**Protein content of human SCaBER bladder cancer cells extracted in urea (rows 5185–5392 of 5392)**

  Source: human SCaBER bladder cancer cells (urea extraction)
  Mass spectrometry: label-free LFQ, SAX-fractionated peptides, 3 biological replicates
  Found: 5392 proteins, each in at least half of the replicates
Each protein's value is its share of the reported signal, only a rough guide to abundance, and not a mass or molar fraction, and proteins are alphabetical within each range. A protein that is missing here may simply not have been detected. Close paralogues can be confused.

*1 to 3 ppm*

| gene name | accession | description |
| --- | --- | --- |
| AAK1 | Q2M2I8 | AP2-associated protein kinase 1 |
| ADAP1 | O75689 | Arf-GAP with dual PH domain-containing protein 1 |
| AFF1 | P51825 | AF4/FMR2 family member 1 |
| AMBRA1 | Q9C0C7 | Activating molecule in BECN1-regulated autophagy protein 1 |
| APPL2 | Q8NEU8 | DCC-interacting protein 13-beta |
| ARFRP1 | Q13795 | ADP-ribosylation factor-related protein 1 |
| ARID5B | Q14865 | AT-rich interactive domain-containing protein 5B |
| ASAP2 | O43150 | Arf-GAP with SH3 domain, ANK repeat and PH domain-containing protein 2 |
| BAZ2A | Q9UIF9 | Bromodomain adjacent to zinc finger domain protein 2A |
| BCL9L | Q86UU0 | B-cell CLL/lymphoma 9-like protein |
| BUD23 | O43709 | 18S rRNA (guanine-N(7))-methyltransferase |
| CAPN15 | O75808 | Calpain-15 |
| CCSER2 | Q9H7U1 | Serine-rich coiled-coil domain-containing protein 2 |
| CDCA5 | Q96FF9 | Sororin |
| CERS5 | Q8N5B7 | Ceramide synthase 5 |
| COMMD5 | Q9GZQ3 | COMM domain-containing protein 5 |
| COX20 | Q5RI15 | Cytochrome c oxidase assembly protein COX20, mitochondrial |
| DHX35 | Q9H5Z1 | Probable ATP-dependent RNA helicase DHX35 |
| EXO1 | Q9UQ84 | Exonuclease 1 |
| FADD | Q13158 | FAS-associated death domain protein |
| FAM83F | Q8NEG4 | Protein FAM83F |
| FBXO11 | Q86XK2 | F-box only protein 11 |
| FBXO45 | P0C2W1 | F-box/SPRY domain-containing protein 1 |
| FLG | P20930 | Filaggrin |
| GAS6 | Q14393 | Growth arrest-specific protein 6 |
| GINS1 | Q14691 | DNA replication complex GINS protein PSF1 |
| GLMN | Q92990 | Glomulin |
| GTDC1 | Q4AE62 | tRNA-queuosine alpha-mannosyltransferase |
| GUF1 | Q8N442 | Translation factor GUF1, mitochondrial |
| ITPKC | Q96DU7 | Inositol-trisphosphate 3-kinase C |
| KLHL7 | Q8IXQ5 | Kelch-like protein 7 |
| MAGI3 | Q5TCQ9 | Membrane-associated guanylate kinase, WW and PDZ domain-containing protein 3 |
| MBD2 | Q9UBB5 | Methyl-CpG-binding domain protein 2 |
| MCM3AP | O60318 | Germinal-center associated nuclear protein |
| MED6 | O75586 | Mediator of RNA polymerase II transcription subunit 6 |
| MID1 | O15344 | E3 ubiquitin-protein ligase Midline-1 |
| MKNK1 | Q9BUB5 | MAP kinase-interacting serine/threonine-protein kinase 1 |
| MTFR2 | Q6P444 | Mitochondrial fission regulator 2 |
| NCKIPSD | Q9NZQ3 | NCK-interacting protein with SH3 domain |
| NOP14 | P78316 | Nucleolar protein 14 |
| NT5DC2 | Q9H857 | 5'-nucleotidase domain-containing protein 2 |
| OXA1L | Q15070 | Mitochondrial inner membrane protein OXA1L |
| PAAT | Q9H8K7 | ATPase PAAT |
| PSEN1 | P49768 | Presenilin-1 |
| RBM33 | Q96EV2 | RNA-binding protein 33 |
| RHOD | O00212 | Rho-related GTP-binding protein RhoD |
| SBSN | Q6UWP8 | Suprabasin |
| SHQ1 | Q6PI26 | Protein SHQ1 homolog |
| SHROOM3 | Q8TF72 | Protein Shroom3 |
| SRFBP1 | Q8NEF9 | Serum response factor-binding protein 1 |
| TIMM10B | Q9Y5J6 | Mitochondrial import inner membrane translocase subunit Tim10 B |
| TMEM201 | Q5SNT2 | Transmembrane protein 201 |
| TOLLIP | Q9H0E2 | Toll-interacting protein |
| TRIM38 | O00635 | E3 ubiquitin-protein ligase TRIM38 |
| TTC13 | Q8NBP0 | Tetratricopeptide repeat protein 13 |
| TXNDC9 | O14530 | Thioredoxin domain-containing protein 9 |
| UBE2V2 | Q15819 | Ubiquitin-conjugating enzyme E2 variant 2 |
| UBR3 | Q6ZT12 | E3 ubiquitin-protein ligase UBR3 |
| USP20 | Q9Y2K6 | Ubiquitin carboxyl-terminal hydrolase 20 |

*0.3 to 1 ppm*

| symbol | accession | protein |
| --- | --- | --- |
| ABI1 | Q8IZP0 | Abl interactor 1 |
| ADAT1 | Q9BUB4 | tRNA-specific adenosine deaminase 1 |
| ANKIB1 | Q9P2G1 | Ankyrin repeat and IBR domain-containing protein 1 |
| ARHGEF19 | Q8IW93 | Rho guanine nucleotide exchange factor 19 |
| ASB6 | Q9NWX5 | Ankyrin repeat and SOCS box protein 6 |
| ATF6 | P18850 | Cyclic AMP-dependent transcription factor ATF-6 alpha |
| AURKB | Q96GD4 | Aurora kinase B |
| BAZ2B | Q9UIF8 | Bromodomain adjacent to zinc finger domain protein 2B |
| BCAS3 | Q9H6U6 | BCAS3 microtubule associated cell migration factor |
| BLM | P54132 | RecQ-like DNA helicase BLM |
| BRD8 | Q9H0E9 | Bromodomain-containing protein 8 |
| CARD10 | Q9BWT7 | Caspase recruitment domain-containing protein 10 |
| CD59 | P13987 | CD59 glycoprotein |
| CENPN | Q96H22 | Centromere protein N |
| CHP1 | Q99653 | Calcineurin B homologous protein 1 |
| CIAO3 | Q9H6Q4 | Cytosolic iron-sulfur assembly component 3 |
| CLK4 | Q9HAZ1 | Dual specificity protein kinase CLK4 |
| DENND1A | Q8TEH3 | DENN domain-containing protein 1A |
| DIP2A | Q14689 | Disco-interacting protein 2 homolog A |
| DMAP1 | Q9NPF5 | DNA methyltransferase 1-associated protein 1 |
| DNAL1 | Q4LDG9 | Dynein axonemal light chain 1 |
| DUS1L | Q6P1R4 | tRNA-dihydrouridine(16/17) synthase [NAD(P)(+)]-like |
| EIF4ENIF1 | Q9NRA8 | Eukaryotic translation initiation factor 4E transporter |
| EPG5 | Q9HCE0 | Ectopic P granules protein 5 homolog |
| EPHB4/EPHB3 | P54760 | Ephrin type-B receptor 4 |
| FAM120C | Q9NX05 | Constitutive coactivator of PPAR-gamma-like protein 2 |
| FAM210A | Q96ND0 | Protein FAM210A |
| FAM83A | Q86UY5 | Protein FAM83A |
| FBXO9 | Q9UK97 | F-box only protein 9 |
| FCF1 | Q9Y324 | rRNA-processing protein FCF1 homolog |
| FKRP | Q9H9S5 | Ribitol 5-phosphate transferase FKRP |
| FMN1 | Q68DA7 | Formin-1 |
| FYB1 | O15117 | FYN-binding protein 1 |
| GAS2L1 | Q99501 | GAS2-like protein 1 |
| GATAD1 | Q8WUU5 | GATA zinc finger domain-containing protein 1 |
| GLMP | Q8WWB7 | Glycosylated lysosomal membrane protein |
| GTF2A1 | P52655 | Transcription initiation factor IIA subunit 1 |
| H1-4/H1-3 | P10412 | Histone H1.4 |
| H2AC21 | Q8IUE6 | Histone H2A type 2-B |
| HENMT1 | Q5T8I9 | Small RNA 2'-O-methyltransferase |
| HMGN5 | P82970 | High mobility group nucleosome-binding domain-containing protein 5 |
| HPDL | Q96IR7 | 4-hydroxyphenylpyruvate dioxygenase-like protein |
| IFRD1 | O00458 | Interferon-related developmental regulator 1 |
| IFT57 | Q9NWB7 | Intraflagellar transport protein 57 homolog |
| IGSF8 | Q969P0 | Immunoglobulin superfamily member 8 |
| ING2 | Q9H160 | Inhibitor of growth protein 2 |
| IRF7 | Q92985 | Interferon regulatory factor 7 |
| KHDC4 | Q7Z7F0 | KH homology domain-containing protein 4 |
| KRT6B | P04259 | Keratin, type II cytoskeletal 6B |
| LARP7 | Q4G0J3 | La-related protein 7 |
| LATS1 | O95835 | Serine/threonine-protein kinase LATS1 |
| LMTK2 | Q8IWU2 | Serine/threonine-protein kinase LMTK2 |
| LRIG3 | Q6UXM1 | Leucine-rich repeats and immunoglobulin-like domains protein 3 |
| LRP11 | Q86VZ4 | Low-density lipoprotein receptor-related protein 11 |
| LZTR1 | Q8N653 | Leucine-zipper-like transcriptional regulator 1 |
| MAPK13 | O15264 | Mitogen-activated protein kinase 13 |
| MCM10 | Q7L590 | Protein MCM10 homolog |
| MMAB | Q96EY8 | Corrinoid adenosyltransferase MMAB |
| MON1B | Q7L1V2 | Vacuolar fusion protein MON1 homolog B |
| MPHOSPH6 | Q99547 | M-phase phosphoprotein 6 |
| MRPL14 | Q6P1L8 | Large ribosomal subunit protein uL14m |
| MRPL43 | Q8N983 | Large ribosomal subunit protein mL43 |
| MRPS23 | Q9Y3D9 | Small ribosomal subunit protein mS23 |
| MSL1 | Q68DK7 | Male-specific lethal 1 homolog |
| MSL3/MSL3B | Q8N5Y2 | MSL complex subunit 3 |
| NOL7 | Q9UMY1 | U3 small nucleolar RNA-associated protein NOL7 |
| NR2F6 | P10588 | Nuclear receptor subfamily 2 group F member 6 |
| NRDE2 | Q9H7Z3 | Nuclear exosome regulator NRDE2 |
| NTAQ1 | Q96HA8 | Protein N-terminal glutamine amidohydrolase |
| NUSAP1 | Q9BXS6 | Nucleolar and spindle-associated protein 1 |
| OMA1 | Q96E52 | Metalloendopeptidase OMA1, mitochondrial |
| PAN3 | Q58A45 | PAN2-PAN3 deadenylation complex subunit PAN3 |
| PDAP1 | Q13442 | 28 kDa heat- and acid-stable phosphoprotein |
| PHAX | Q9H814 | Phosphorylated adapter RNA export protein |
| PIK3R2 | O00459 | Phosphatidylinositol 3-kinase regulatory subunit beta |
| PLA2G12A | Q9BZM1 | Group XIIA secretory phospholipase A2 |
| PLP2 | Q04941 | Proteolipid protein 2 |
| POLG | P54098 | DNA polymerase subunit gamma-1 |
| POLK | Q9UBT6 | DNA polymerase kappa |
| PPP1R15B | Q5SWA1 | Protein phosphatase 1 regulatory subunit 15B |
| PPP1R2/PPP1R2B | P41236 | Protein phosphatase inhibitor 2 |
| PRDM2 | Q13029 | PR domain zinc finger protein 2 |
| PVR | P15151 | Poliovirus receptor |
| RAI1 | Q7Z5J4 | Retinoic acid-induced protein 1 |
| RBKS | Q9H477 | Ribokinase |
| RFX1 | P22670 | MHC class II regulatory factor RFX1 |
| RGS10 | O43665 | Regulator of G-protein signaling 10 |
| RNF14 | Q9UBS8 | E3 ubiquitin-protein ligase RNF14 |
| RNF149 | Q8NC42 | E3 ubiquitin-protein ligase RNF149 |
| RNF168 | Q8IYW5 | E3 ubiquitin-protein ligase RNF168 |
| RPS29 | P62273 | Small ribosomal subunit protein uS14 |
| RRAGA/RRAGB | Q7L523 | Ras-related GTP-binding protein A |
| RSRC2 | Q7L4I2 | Arginine/serine-rich coiled-coil protein 2 |
| SCAMP1 | O15126 | Secretory carrier-associated membrane protein 1 |
| SCAMP2 | O15127 | Secretory carrier-associated membrane protein 2 |
| SCO1 | O75880 | Protein SCO1 homolog, mitochondrial |
| SENP1 | Q9P0U3 | Sentrin-specific protease 1 |
| SEPHS2 | Q99611 | Selenide, water dikinase 2 |
| SFR1 | Q86XK3 | Swi5-dependent recombination DNA repair protein 1 homolog |
| SGSM3 | Q96HU1 | Small G protein signaling modulator 3 |
| SHANK2 | Q9UPX8 | SH3 and multiple ankyrin repeat domains protein 2 |
| SLC16A1 | P53985 | Monocarboxylate transporter 1 |
| SLC30A9 | Q6PML9 | Proton-coupled zinc antiporter SLC30A9, mitochondrial |
| SMARCAL1 | Q9NZC9 | SWI/SNF-related matrix-associated actin-dependent regulator of chromatin subfamily A-like protein 1 |
| SMYD2 | Q9NRG4 | N-lysine methyltransferase SMYD2 |
| SNRNP35 | Q16560 | U11/U12 small nuclear ribonucleoprotein 35 kDa protein |
| SPRYD7 | Q5W111 | SPRY domain-containing protein 7 |
| SPTY2D1 | Q68D10 | Protein SPT2 homolog |
| STK11IP | Q8N1F8 | Serine/threonine-protein kinase 11-interacting protein |
| SUMO1 | P63165 | Small ubiquitin-related modifier 1 |
| SUMO2/SUMO3 | P61956 | Small ubiquitin-related modifier 2 |
| TARS3 | A2RTX5 | Threonine--tRNA ligase 2, cytoplasmic |
| TATDN2 | Q93075 | 3'-5' RNA nuclease TATDN2 |
| TBC1D13 | Q9NVG8 | TBC1 domain family member 13 |
| TBC1D8B | Q0IIM8 | TBC1 domain family member 8B |
| TCF3 | P15923 | Transcription factor E2-alpha |
| TMED8 | Q6PL24 | Protein TMED8 |
| TSC1 | Q92574 | Hamartin |
| TTC3 | P53804 | E3 ubiquitin-protein ligase TTC3 |
| TTC31 | Q49AM3 | Tetratricopeptide repeat protein 31 |
| TTF1 | Q15361 | Transcription termination factor 1 |
| UBAC1 | Q9BSL1 | Ubiquitin-associated domain-containing protein 1 |
| VARS2 | Q5ST30 | Valine--tRNA ligase, mitochondrial |
| VAV2 | P52735 | Guanine nucleotide exchange factor VAV2 |
| ZBTB9 | Q96C00 | Zinc finger and BTB domain-containing protein 9 |
| ZKSCAN1 | P17029 | Zinc finger protein with KRAB and SCAN domains 1 |
| ZNF346 | Q9UL40 | Zinc finger protein 346 |
| ZNF367 | Q7RTV3 | Zinc finger protein 367 |
| ZNF609 | O15014 | Zinc finger protein 609 |

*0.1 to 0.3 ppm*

| gene name | accession | protein name |
| --- | --- | --- |
| APOBEC3G | Q9HC16 | DNA dC->dU-editing enzyme APOBEC-3G |
| BTN3A3/BTN3A2/BTN3A1 | O00478 | Butyrophilin subfamily 3 member A3 |
| CABIN1 | Q9Y6J0 | Calcineurin-binding protein cabin-1 |
| CHTOP | Q9Y3Y2 | Chromatin target of PRMT1 protein |
| CLK2 | P49760 | Dual specificity protein kinase CLK2 |
| DGKE | P52429 | Diacylglycerol kinase epsilon |
| GIGYF1 | O75420 | GRB10-interacting GYF protein 1 |
| H1-5 | P16401 | Histone H1.5 |
| MED20 | Q9H944 | Mediator of RNA polymerase II transcription subunit 20 |
| MXRA7 | P84157 | Matrix-remodeling-associated protein 7 |
| NSUN3 | Q9H649 | tRNA (cytosine(34)-C(5))-methyltransferase, mitochondrial |
| PEPD | P12955 | Xaa-Pro dipeptidase |
| SERPINE2 | P07093 | Glia-derived nexin |
| SMAP | O00193 | Small acidic protein |
| SRSF2/SRSF8 | Q01130 | Serine/arginine-rich splicing factor 2 |
| UNC5B | Q8IZJ1 | Netrin receptor UNC5B |
| VAMP8 | Q9BV40 | Vesicle-associated membrane protein 8 |
| YPEL5 | P62699 | Protein yippee-like 5 |
| ZRANB2 | O95218 | Zinc finger Ran-binding domain-containing protein 2 |

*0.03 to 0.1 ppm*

| gene | protein id | name |
| --- | --- | --- |
| PHF5A | Q7RTV0 | PHD finger-like domain-containing protein 5A |